LOC_Os03g17070, ATP synthase B chain, chloroplast, putative, expressed, Oryza sativa

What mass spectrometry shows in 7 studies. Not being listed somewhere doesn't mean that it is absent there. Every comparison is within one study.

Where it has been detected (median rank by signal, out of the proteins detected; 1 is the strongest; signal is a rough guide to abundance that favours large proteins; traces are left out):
- leaf  rank 65 of 1400 (5 studies, 20 to 700)
- seedling  rank 130 of 4200 (1 study)
- leaf (Oryza sativa with Schizotetranychus oryzae)  rank 91 of 510 (1 study)
- shoot  rank 280 of 4300 (1 study)
- shoot (Oryza sativa with Rhizoctonia solani)  rank 290 of 4300 (1 study)
- leaf (Oryza sativa with Magnaporthe oryzae)  rank 900 of 2300 (1 study)

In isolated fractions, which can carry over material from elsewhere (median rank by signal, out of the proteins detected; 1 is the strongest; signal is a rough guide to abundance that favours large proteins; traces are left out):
- shoot, extracellular vesicles  rank 74 of 3900 (1 study)
- shoot, extracellular vesicles (Oryza sativa with Rhizoctonia solani)  rank 72 of 3300 (1 study)